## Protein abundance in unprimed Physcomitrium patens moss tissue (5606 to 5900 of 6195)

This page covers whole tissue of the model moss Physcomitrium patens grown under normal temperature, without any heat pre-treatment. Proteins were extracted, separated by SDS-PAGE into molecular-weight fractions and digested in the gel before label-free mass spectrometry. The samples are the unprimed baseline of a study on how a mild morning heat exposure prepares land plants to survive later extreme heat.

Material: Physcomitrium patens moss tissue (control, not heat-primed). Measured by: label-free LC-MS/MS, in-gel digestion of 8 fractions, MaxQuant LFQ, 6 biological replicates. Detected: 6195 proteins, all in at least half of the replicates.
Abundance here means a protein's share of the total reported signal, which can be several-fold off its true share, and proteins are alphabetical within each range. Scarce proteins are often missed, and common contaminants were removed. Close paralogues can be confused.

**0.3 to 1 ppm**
cslD7 Cellulose synthase-like D7, glycosyltransferase family 2 [A9TJ93] from Physcomitrium patens
GT47A Probable glucuronosyltransferase 47 A [A9RGD8] from Physcomitrium patens
GTA1502 RNA polymerase II transcription elongation factor SPT5 [A9S5X8] from Physcomitrella patens
HMTA1501 Histone H3 methyltransferase complex, subunit CPS60/ASH2/BRE2 [A9SLI0] from Physcomitrella patens
HTA1509 Histone H2A [A9S4I9] from Physcomitrium patens
hxk2 Phosphotransferase [A9U189] from Physcomitrium patens
HY2 Uncharacterized protein [A9RF24] from Physcomitrium patens
PHYPADRAFT_100021 Predicted protein [A9U0U1] from Physcomitrella patens
PHYPADRAFT_104684 Predicted protein [A9RJ73] from Physcomitrella patens
PHYPADRAFT_104852 tRNA (adenine(58)-N(1))-methyltransferase [A9RMB1] from Physcomitrium patens
PHYPADRAFT_105316 Peptidylprolyl isomerase [A9RWP7] from Physcomitrium patens
PHYPADRAFT_106047 Checkpoint protein [A9S9W0] from Physcomitrium patens
PHYPADRAFT_106219 Uncharacterized protein [A9SCV4] from Physcomitrium patens
PHYPADRAFT_106571 RIN4 pathogenic type III effector avirulence factor Avr cleavage site domain-containing protein [A9SJE4] from Physcomitrium patens
PHYPADRAFT_106604 Uncharacterized protein [A9SK54] from Physcomitrium patens
PHYPADRAFT_107294 Protein LURP-one-related 15 [A9T0M4] from Physcomitrium patens
PHYPADRAFT_109948 biotin synthase [A9SHU6] from Physcomitrium patens
PHYPADRAFT_111923 Poly(A) polymerase [A9RDT9] from Physcomitrium patens
PHYPADRAFT_112472 Predicted protein [A9RE86] from Physcomitrella patens
PHYPADRAFT_112792 Predicted protein [A9REP7] from Physcomitrella patens
PHYPADRAFT_112877 Predicted protein [A9REV0] from Physcomitrella patens
PHYPADRAFT_113693 Uncharacterized protein [A9RFS9] from Physcomitrella patens
PHYPADRAFT_115088 Predicted protein [A9RIX1] from Physcomitrella patens
PHYPADRAFT_117324 Predicted protein [A9RP92] from Physcomitrella patens
PHYPADRAFT_117925 Predicted protein [A9RQW1] from Physcomitrella patens
PHYPADRAFT_118305 Predicted protein [A9RRV2] from Physcomitrella patens
PHYPADRAFT_119303 Uncharacterized protein [A9RTY4] from Physcomitrella patens
PHYPADRAFT_119527 Predicted protein [A9RUG1] from Physcomitrella patens
PHYPADRAFT_119709 Uncharacterized protein [A9RV25] from Physcomitrella patens
PHYPADRAFT_119775 Uncharacterized protein [A9RV51] from Physcomitrella patens
PHYPADRAFT_12061 Predicted protein [A9SD60] from Physcomitrella patens
PHYPADRAFT_120699 Predicted protein [A9RWQ2] from Physcomitrella patens
PHYPADRAFT_121631 Predicted protein [A9RZK2] from Physcomitrella patens
PHYPADRAFT_121776 Predicted protein [A9RZ61] from Physcomitrella patens
PHYPADRAFT_121870 Hexosyltransferase [A9S041] from Physcomitrium patens
PHYPADRAFT_122023 Predicted protein [A9RZL7] from Physcomitrella patens
PHYPADRAFT_122727 Peptidyl-prolyl cis-trans isomerase [A9S1L7] from Physcomitrella patens
PHYPADRAFT_123572 Predicted protein [A9S3K5] from Physcomitrella patens
PHYPADRAFT_12607 non-specific serine/threonine protein kinase [A9TJX7] from Physcomitrium patens
PHYPADRAFT_127469 Predicted protein [A9SCH1] from Physcomitrella patens
PHYPADRAFT_127615 Predicted protein [A9SCS5] from Physcomitrella patens
PHYPADRAFT_128153 Predicted protein [A9SDN2] from Physcomitrella patens
PHYPADRAFT_128679 Predicted protein [A9SER7] from Physcomitrella patens
PHYPADRAFT_130250 Predicted protein [A9SI72] from Physcomitrella patens
PHYPADRAFT_131457 Predicted protein [A9SKK8] from Physcomitrella patens
PHYPADRAFT_131461 Predicted protein [A9SKV0] from Physcomitrella patens
PHYPADRAFT_131522 Predicted protein [A9SKT6] from Physcomitrella patens
PHYPADRAFT_131719 DNA primase [A9SL84] from Physcomitrella patens
PHYPADRAFT_132424 Predicted protein [A9SMV0] from Physcomitrella patens
PHYPADRAFT_132717 Predicted protein [A9SNP6] from Physcomitrella patens
PHYPADRAFT_132762 Predicted protein [A9SNI7] from Physcomitrella patens
PHYPADRAFT_133008 Predicted protein [A9SP72] from Physcomitrella patens
PHYPADRAFT_133077 dual-specificity kinase [A9U1T0] from Physcomitrium patens
PHYPADRAFT_133634 Predicted protein [A9SQS1] from Physcomitrella patens
PHYPADRAFT_133948 Predicted protein [A9SRD2] from Physcomitrella patens
PHYPADRAFT_134298 Predicted protein [A9SRW9] from Physcomitrella patens
PHYPADRAFT_134420 Predicted protein [A9SSD5] from Physcomitrella patens
PHYPADRAFT_134556 Phosphatidate cytidylyltransferase [A9SSH5] from Physcomitrella patens
PHYPADRAFT_134728 Predicted protein [A9SSV9] from Physcomitrella patens
PHYPADRAFT_135079 Trehalase [A9ST87] from Physcomitrella patens
PHYPADRAFT_135187 Predicted protein [A9STI2] from Physcomitrella patens
PHYPADRAFT_135358 RNA helicase [A9SU89] from Physcomitrium patens
PHYPADRAFT_136746 Predicted protein [A9SX63] from Physcomitrella patens
PHYPADRAFT_137071 Predicted protein [A9SXT5] from Physcomitrella patens
PHYPADRAFT_137303 Predicted protein [A9SYB0] from Physcomitrella patens
PHYPADRAFT_138265 Predicted protein [A9T0B7] from Physcomitrella patens
PHYPADRAFT_138336 Predicted protein [A9T077] from Physcomitrella patens
PHYPADRAFT_139716 Predicted protein [A9T3G9] from Physcomitrella patens
PHYPADRAFT_139842 Predicted protein [A9T3U9] from Physcomitrella patens
PHYPADRAFT_140038 Predicted protein [A9T468] from Physcomitrella patens
PHYPADRAFT_140902 Predicted protein [A9T608] from Physcomitrella patens
PHYPADRAFT_141055 tRNA (guanine(37)-N(1))-methyltransferase [A9T6G5] from Physcomitrium patens
PHYPADRAFT_141903 Predicted protein [A9T8K5] from Physcomitrella patens
PHYPADRAFT_143195 Predicted protein [A9TBI0] from Physcomitrella patens
PHYPADRAFT_144509 Predicted protein [A9TEQ5] from Physcomitrella patens
PHYPADRAFT_145080 Predicted protein [A9TG60] from Physcomitrella patens
PHYPADRAFT_145201 Predicted protein [A9TGG1] from Physcomitrella patens
PHYPADRAFT_145542 Predicted protein [A9TH59] from Physcomitrella patens
PHYPADRAFT_145621 non-specific serine/threonine protein kinase [A9THD0] from Physcomitrium patens
PHYPADRAFT_146182 Predicted protein [A9TIU3] from Physcomitrella patens
PHYPADRAFT_146379 Predicted protein [A9TJ71] from Physcomitrella patens
PHYPADRAFT_146600 Predicted protein [A9TJN5] from Physcomitrella patens
PHYPADRAFT_147233 Predicted protein [A9TL45] from Physcomitrella patens
PHYPADRAFT_147800 Predicted protein [A9TMR3] from Physcomitrella patens
PHYPADRAFT_148526 Peptidyl-prolyl cis-trans isomerase [A9TPA6] from Physcomitrella patens
PHYPADRAFT_150186 Predicted protein [A9TT72] from Physcomitrella patens
PHYPADRAFT_151328 Predicted protein [A9TVC2] from Physcomitrella patens
PHYPADRAFT_151591 Predicted protein [A9TVY5] from Physcomitrella patens
PHYPADRAFT_152558 Predicted protein [A9TY98] from Physcomitrella patens
PHYPADRAFT_154856 Predicted protein [A9U2N6] from Physcomitrella patens
PHYPADRAFT_155088 Predicted protein [A9U2Z7] from Physcomitrium patens
PHYPADRAFT_156248 DNA gyrase subunit B [A9U4H8] from Physcomitrella patens
PHYPADRAFT_158713 DUF7755 domain-containing protein [A9RER0] from Physcomitrium patens
PHYPADRAFT_158865 Uncharacterized protein [A9RG62] from Physcomitrella patens
PHYPADRAFT_159305 Predicted protein [A9RIQ1] from Physcomitrella patens
PHYPADRAFT_159417 Alpha-soluble NSF attachment protein [A9RJC5] from Physcomitrium patens
PHYPADRAFT_159955 Uncharacterized protein [A9RMD1] from Physcomitrium patens
PHYPADRAFT_160204 Uncharacterized protein [A9RP74] from Physcomitrium patens
PHYPADRAFT_160399 Predicted protein [A9RPN6] from Physcomitrella patens
PHYPADRAFT_160838 Predicted protein [A9RT23] from Physcomitrella patens
PHYPADRAFT_160891 Leucine-rich repeat-containing N-terminal plant-type domain-containing protein [A9RTH7] from Physcomitrium patens
PHYPADRAFT_161177 Uncharacterized protein [A9RV75] from Physcomitrella patens
PHYPADRAFT_161310 RRM domain-containing protein [A9RVJ9] from Physcomitrium patens
PHYPADRAFT_161372 Amidase domain-containing protein [A9RW69] from Physcomitrium patens
PHYPADRAFT_161416 Predicted protein [A9RWI0] from Physcomitrella patens
PHYPADRAFT_161810 Predicted protein [A9RYW0] from Physcomitrella patens
PHYPADRAFT_161924 Casein kinase substrate phosphoprotein PP28 domain-containing protein [A9RZ69] from Physcomitrium patens
PHYPADRAFT_162087 Predicted protein [A9S0A0] from Physcomitrella patens
PHYPADRAFT_162270 Coatomer subunit gamma [A9S1S1] from Physcomitrium patens
PHYPADRAFT_162289 Uncharacterized protein [A9S1A2] from Physcomitrium patens
PHYPADRAFT_162293 Predicted protein [A9S1B2] from Physcomitrella patens
PHYPADRAFT_163087 Predicted protein [A9S6E6] from Physcomitrella patens
PHYPADRAFT_163375 Predicted protein [A9S7Z8] from Physcomitrella patens
PHYPADRAFT_163767 Predicted protein [A9SA79] from Physcomitrella patens
PHYPADRAFT_164159 Acireductone dioxygenase 3 [A9SCJ6] from Physcomitrium patens
PHYPADRAFT_164314 Predicted protein [A9SDE0] from Physcomitrella patens
PHYPADRAFT_164867 Predicted protein [A9SHC6] from Physcomitrella patens
PHYPADRAFT_164942 Predicted protein [A9SHR7] from Physcomitrella patens
PHYPADRAFT_164963 Predicted protein [A9SHV2] from Physcomitrella patens
PHYPADRAFT_164983 TatD related DNase [A9SHY7] from Physcomitrium patens
PHYPADRAFT_165104 Predicted protein [A9SIQ6] from Physcomitrella patens
PHYPADRAFT_165172 Predicted protein [A9SIZ4] from Physcomitrella patens
PHYPADRAFT_165384 Phospholipid-transporting ATPase [A9SKC3] from Physcomitrella patens
PHYPADRAFT_165428 Predicted protein [A9SKJ5] from Physcomitrella patens
PHYPADRAFT_166104 DUF177 domain-containing protein [A9SPZ6] from Physcomitrium patens
PHYPADRAFT_166175 Predicted protein [A9SQI5] from Physcomitrella patens
PHYPADRAFT_166336 Predicted protein [A9SSL8] from Physcomitrella patens
PHYPADRAFT_166509 Predicted protein [A9STQ3] from Physcomitrella patens
PHYPADRAFT_167195 Histidine kinase domain-containing protein [A9SYV2] from Physcomitrium patens
PHYPADRAFT_167541 Predicted protein [A9T1G6] from Physcomitrella patens
PHYPADRAFT_167816 Nucleolar 27S pre-rRNA processing Urb2/Npa2 C-terminal domain-containing protein [A9T3A5] from Physcomitrium patens
PHYPADRAFT_168304 BAG domain-containing protein [A9T687] from Physcomitrium patens
PHYPADRAFT_168679 Ataxin-2 C-terminal domain-containing protein [A9T8Q4] from Physcomitrium patens
PHYPADRAFT_168922 UVR domain-containing protein [A9TAL9] from Physcomitrium patens
PHYPADRAFT_168992 Transcription factor IIA, alpha/beta subunit [A9TAV6] from Physcomitrium patens
PHYPADRAFT_169005 Rubisco LSMT substrate-binding domain-containing protein [A9TAW9] from Physcomitrium patens
PHYPADRAFT_169043 Predicted protein [A9TB27] from Physcomitrella patens
PHYPADRAFT_169264 Predicted protein [A9TC42] from Physcomitrella patens
PHYPADRAFT_169328 Predicted protein [A9TCM4] from Physcomitrella patens
PHYPADRAFT_169675 Bifunctional lysine-specific demethylase and histidyl-hydroxylase [A9TET4] from Physcomitrium patens
PHYPADRAFT_169825 Predicted protein [A9TFS1] from Physcomitrella patens
PHYPADRAFT_169900 Predicted protein [A9TG63] from Physcomitrella patens
PHYPADRAFT_170170 Predicted protein [A9THX8] from Physcomitrella patens
PHYPADRAFT_170351 Glycoside hydrolase family 76 protein [A9TJ29] from Physcomitrium patens
PHYPADRAFT_17093 Predicted protein [A9SXR3] from Physcomitrella patens
PHYPADRAFT_170971 Predicted protein [A9TN30] from Physcomitrella patens
PHYPADRAFT_171308 Predicted protein [A9TQ63] from Physcomitrella patens
PHYPADRAFT_171506 Predicted protein [A9TRA0] from Physcomitrella patens
PHYPADRAFT_171722 Predicted protein [A9TSQ8] from Physcomitrella patens
PHYPADRAFT_172419 Predicted protein [A9TWS6] from Physcomitrella patens
PHYPADRAFT_172528 Predicted protein [A9TXE8] from Physcomitrella patens
PHYPADRAFT_172654 Uncharacterized protein [A9TYC0] from Physcomitrium patens
PHYPADRAFT_172674 CAAX prenyl protease [A9TYE8] from Physcomitrium patens
PHYPADRAFT_172876 Phospho-2-dehydro-3-deoxyheptonate aldolase [A9TZP0] from Physcomitrium patens
PHYPADRAFT_172995 Glycosyltransferase family 92 protein [A9U0F8] from Physcomitrium patens
PHYPADRAFT_173263 Predicted protein [A9U263] from Physcomitrella patens
PHYPADRAFT_173852 Uncharacterized protein [A9RBJ6] from Physcomitrella patens
PHYPADRAFT_173974 Predicted protein [A9RD47] from Physcomitrella patens
PHYPADRAFT_174286 Transmembrane 9 superfamily member [A9RFD0] from Physcomitrium patens
PHYPADRAFT_175220 1-deoxy-D-xylulose-5-phosphate synthase [A9RIM8] from Physcomitrium patens
PHYPADRAFT_175443 Predicted protein [A9RJB4] from Physcomitrella patens
PHYPADRAFT_176143 Predicted protein [A9RLF6] from Physcomitrella patens
PHYPADRAFT_177110 Predicted protein [A9RQ52] from Physcomitrella patens
PHYPADRAFT_179583 Predicted protein [A9RYH5] from Physcomitrella patens
PHYPADRAFT_179940 Phospho-2-dehydro-3-deoxyheptonate aldolase [A9S036] from Physcomitrium patens
PHYPADRAFT_180127 Predicted protein [A9S0S1] from Physcomitrella patens
PHYPADRAFT_180315 Predicted protein [A9S1A0] from Physcomitrella patens
PHYPADRAFT_180378 Predicted protein [A9S1V2] from Physcomitrella patens
PHYPADRAFT_181621 Predicted protein [A9S661] from Physcomitrella patens
PHYPADRAFT_181637 Enoyl reductase (ER) domain-containing protein [A9S685] from Physcomitrium patens
PHYPADRAFT_182054 Predicted protein [A9S7M5] from Physcomitrella patens
PHYPADRAFT_182914 Predicted protein [A9SAM4] from Physcomitrella patens
PHYPADRAFT_184687 Uncharacterized protein ycf23 [A9SGF1] from Physcomitrium patens
PHYPADRAFT_186444 Predicted protein [A9SM65] from Physcomitrella patens
PHYPADRAFT_186799 Predicted protein [A9SNR5] from Physcomitrella patens
PHYPADRAFT_186834 Vacuolar import/degradation Vid27 C-terminal domain-containing protein [A9SNF7] from Physcomitrium patens
PHYPADRAFT_187835 Predicted protein [A9SS87] from Physcomitrella patens
PHYPADRAFT_188047 Predicted protein [A9SST7] from Physcomitrella patens
PHYPADRAFT_188096 [A9SSX0] from Physcomitrella patens
PHYPADRAFT_188742 F-box domain-containing protein [A9SV66] from Physcomitrium patens
PHYPADRAFT_188847 Protein unc-45 homolog B [A9SVL4] from Physcomitrium patens
PHYPADRAFT_189851 Predicted protein [A9SYM9] from Physcomitrella patens
PHYPADRAFT_190466 Predicted protein [A9T0K5] from Physcomitrella patens
PHYPADRAFT_190642 Predicted protein [A9T1D6] from Physcomitrella patens
PHYPADRAFT_191339 Predicted protein [A9T3R8] from Physcomitrella patens
PHYPADRAFT_191431 Ribosomal RNA-processing protein 42 [A9T442] from Physcomitrium patens
PHYPADRAFT_191924 Predicted protein [A9T5T2] from Physcomitrella patens
PHYPADRAFT_191937 Predicted protein [A9T5W1] from Physcomitrella patens
PHYPADRAFT_192133 Coiled-coil domain-containing protein SCD2 [A9T6M7] from Physcomitrium patens
PHYPADRAFT_192245 Predicted protein [A9T734] from Physcomitrella patens
PHYPADRAFT_192315 Cullin-1 [A9T788] from Physcomitrium patens
PHYPADRAFT_192827 Predicted protein [A9T9B7] from Physcomitrella patens
PHYPADRAFT_192867 Predicted protein [A9T9G1] from Physcomitrella patens
PHYPADRAFT_193100 Pectate lyase superfamily protein domain-containing protein [A9TAM4] from Physcomitrium patens
PHYPADRAFT_193196 Predicted protein [A9TAU4] from Physcomitrella patens
PHYPADRAFT_194258 Predicted protein [A9TEG3] from Physcomitrella patens
PHYPADRAFT_194363 Predicted protein [A9TER3] from Physcomitrella patens
PHYPADRAFT_194396 Predicted protein [A9TET3] from Physcomitrella patens
PHYPADRAFT_195214 Predicted protein [A9THV7] from Physcomitrella patens
PHYPADRAFT_195648 Predicted protein [A9TJF0] from Physcomitrella patens
PHYPADRAFT_195716 Predicted protein [A9TJL5] from Physcomitrella patens
PHYPADRAFT_196926 Predicted protein [A9TP96] from Physcomitrella patens
PHYPADRAFT_196982 Splicing factor Cactin [A9TPG4] from Physcomitrium patens
PHYPADRAFT_196988 Predicted protein [A9TPG9] from Physcomitrella patens
PHYPADRAFT_197248 Predicted protein [A9TQF1] from Physcomitrella patens
PHYPADRAFT_197917 Predicted protein [A9TSW2] from Physcomitrella patens
PHYPADRAFT_198157 Predicted protein [A9TTN1] from Physcomitrella patens
PHYPADRAFT_199092 Predicted protein [A9TWU9] from Physcomitrella patens
PHYPADRAFT_202016 Uncharacterized protein [A9RG44] from Physcomitrella patens
PHYPADRAFT_204788 Predicted protein [A9RQK9] from Physcomitrella patens
PHYPADRAFT_204858 Predicted protein [A9RQY8] from Physcomitrella patens
PHYPADRAFT_205745 Predicted protein [A9RUR7] from Physcomitrella patens
PHYPADRAFT_205924 VHS domain-containing protein [A9RVC3] from Physcomitrium patens
PHYPADRAFT_206073 Predicted protein [A9RVJ5] from Physcomitrella patens
PHYPADRAFT_206317 Mannosyltransferase [A9RWQ1] from Physcomitrella patens
PHYPADRAFT_207428 Serine/threonine-protein phosphatase [A9S099] from Physcomitrium patens
PHYPADRAFT_207675 Nuclear cap-binding protein subunit 1 [A9S1J0] from Physcomitrium patens
PHYPADRAFT_210658 Predicted protein [A9SC24] from Physcomitrella patens
PHYPADRAFT_212890 Predicted protein [A9SJ54] from Physcomitrella patens
PHYPADRAFT_213245 Glycosyl transferase 64 domain-containing protein [A9SKE6] from Physcomitrium patens
PHYPADRAFT_213782 EF-hand domain-containing protein [A9SM31] from Physcomitrium patens
PHYPADRAFT_216589 RING-type E3 ubiquitin transferase [A9SWZ9] from Physcomitrium patens
PHYPADRAFT_217781 Serine aminopeptidase S33 domain-containing protein [A9RG19] from Physcomitrium patens
PHYPADRAFT_219086 Protein BCCIP homolog [A9T5H5] from Physcomitrium patens
PHYPADRAFT_220842 T-complex protein 1 subunit alpha [A9TBW4] from Physcomitrium patens
PHYPADRAFT_220881 Serine hydroxymethyltransferase [A9TBZ0] from Physcomitrella patens
PHYPADRAFT_220928 Predicted protein [A9TC28] from Physcomitrella patens
PHYPADRAFT_223014 Predicted protein [A9TJX4] from Physcomitrella patens
PHYPADRAFT_227053 Predicted protein [A9TZW4] from Physcomitrella patens
PHYPADRAFT_227553 RNA helicase [A9U1X3] from Physcomitrium patens
PHYPADRAFT_227653 Uncharacterized protein [A9U298] from Physcomitrium patens
PHYPADRAFT_22916 Predicted protein [A9RPL9] from Physcomitrella patens
PHYPADRAFT_231964 Predicted protein [A9T0S7] from Physcomitrella patens
PHYPADRAFT_233075 Xaa-Pro dipeptidase [A9SEP6] from Physcomitrium patens
PHYPADRAFT_233118 Predicted protein [A9SEX2] from Physcomitrella patens
PHYPADRAFT_233176 Predicted protein [A9SF91] from Physcomitrella patens
PHYPADRAFT_233514 Predicted protein [A9SK33] from Physcomitrella patens
PHYPADRAFT_233561 UDP-N-acetylmuramate dehydrogenase [A9SKV4] from Physcomitrium patens
PHYPADRAFT_233958 Predicted protein [A9SS40] from Physcomitrella patens
PHYPADRAFT_23455 Uncharacterized protein [A9RU02] from Physcomitrella patens
PHYPADRAFT_234965 Predicted protein [A9SP04] from Physcomitrella patens
PHYPADRAFT_235218 EF-hand domain-containing protein [A9T0P3] from Physcomitrium patens
PHYPADRAFT_31384 Predicted protein [A9RRQ5] from Physcomitrella patens
PHYPADRAFT_34983 Predicted protein [A9TLQ5] from Physcomitrella patens
PHYPADRAFT_36231 Predicted protein [A9U3X8] from Physcomitrella patens
PHYPADRAFT_40110 Predicted protein [A9TEN2] from Physcomitrella patens
PHYPADRAFT_42620 Predicted protein [A9RPC8] from Physcomitrella patens
PHYPADRAFT_43703 Predicted protein [A9SCL4] from Physcomitrella patens
PHYPADRAFT_43710 Predicted protein [A9SIN5] from Physcomitrella patens
PHYPADRAFT_44823 Predicted protein [A9SHM7] from Physcomitrella patens
PHYPADRAFT_45218 Predicted protein [A9TT86] from Physcomitrella patens
PHYPADRAFT_47270 Predicted protein [A9RVG1] from Physcomitrella patens
PHYPADRAFT_51702 Predicted protein [A9S6M0] from Physcomitrella patens
PHYPADRAFT_5250 Predicted protein [A9T8N9] from Physcomitrella patens
PHYPADRAFT_60555 BZIP domain-containing protein [A9SW24] from Physcomitrium patens
PHYPADRAFT_63706 Uncharacterized protein [A9RAZ4] from Physcomitrella patens
PHYPADRAFT_64446 Acetoacetate decarboxylase [A9RC96] from Physcomitrium patens
PHYPADRAFT_64481 Sensory histidine protein kinase, osmosensor [A9RCD2] from Physcomitrella patens
PHYPADRAFT_65128 Predicted protein [A9REN5] from Physcomitrella patens
PHYPADRAFT_65693 Plastid division protein PDV2 [A9SCB6] from Physcomitrium patens
PHYPADRAFT_65712 Uncharacterized protein [A9RG82] from Physcomitrella patens
PHYPADRAFT_70510 Uncharacterized protein [A9RTX5] from Physcomitrella patens
PHYPADRAFT_72457 Predicted protein [A9RZ51] from Physcomitrella patens
PHYPADRAFT_73047 Predicted protein [A9S0Q6] from Physcomitrella patens
PHYPADRAFT_73351 Predicted protein [A9S192] from Physcomitrella patens
PHYPADRAFT_75053 Predicted protein [A9S622] from Physcomitrella patens
PHYPADRAFT_75103 Uncharacterized protein [A9S669] from Physcomitrium patens
PHYPADRAFT_76714 Predicted protein [A9SAE5] from Physcomitrella patens
PHYPADRAFT_77778 Predicted protein [A9SD67] from Physcomitrella patens
PHYPADRAFT_78157 Predicted protein [A9SE59] from Physcomitrella patens
PHYPADRAFT_80949 RecQ mediated genome instability protein 1 OB-fold domain-containing protein [A9SLB6] from Physcomitrium patens
PHYPADRAFT_81374 Predicted protein [A9SMF2] from Physcomitrella patens
PHYPADRAFT_84461 Predicted protein [A9SVB1] from Physcomitrella patens
PHYPADRAFT_84479 Predicted protein [A9SVC8] from Physcomitrella patens
PHYPADRAFT_85834 Predicted protein [A9SYU8] from Physcomitrella patens
PHYPADRAFT_86114 Predicted protein [A9SZP0] from Physcomitrella patens
PHYPADRAFT_90137 Predicted protein [A9TAB8] from Physcomitrella patens
PHYPADRAFT_92711 Predicted protein [A9TH58] from Physcomitrella patens
PHYPADRAFT_93123 Predicted protein [A9TIB2] from Physcomitrella patens
PHYPADRAFT_94154 Predicted protein [A9TL24] from Physcomitrella patens
PHYPADRAFT_95640 Uncharacterized protein [A9TQ10] from Physcomitrella patens
PHYPADRAFT_95675 Predicted protein [A9TQ46] from Physcomitrella patens
PHYPADRAFT_96795 Predicted protein [A9TT53] from Physcomitrella patens
PHYPADRAFT_99420 Predicted protein [A9TZR5] from Physcomitrella patens
PHYPADRAFT_99832 Predicted protein [A9U0C5] from Physcomitrella patens
PLC5 Phosphoinositide phospholipase C [A9TCN8] from Physcomitrella patens
ppabca7 ATP-binding cassette transporter, subfamily A, member 7, group AOH protein PpABCA7 [A9ST37] from Physcomitrella patens
ppabcb18 ATP-binding cassette transporter, subfamily B, member 18, group MDR/PGP protein PpABCB18 [A9RU14] from Physcomitrella patens
ppabcb9 ATP-binding cassette transporter, subfamily B, member 9, group ATM protein PpABCB9 [A9TK76] from Physcomitrella patens
ppabcc2 ATP-binding cassette transporter, subfamily C, member 2, group MRP protein PpABCC2 [A9TGD4] from Physcomitrella patens
ppabci12 ATP-binding cassette transporter, subfamily I, member 12, ABC component protein PpABCI12 [A9RLG3] from Physcomitrella patens
PpSig5 Plastid sigma factor PpSIG5 [Q5NTH1] from Physcomitrium patens
rps1 Ribosomal protein S1 [Q1XGC9] from Physcomitrium patens
SWDA1501 WD40 repeat protein, COMPASS complex protein [A9SEG8] from Physcomitrella patens
SWDB1501 Histone H3 methyltransferase complex and RNA cleavage factor II complex, subunit SWD2 [A9SRV1] from Physcomitrium patens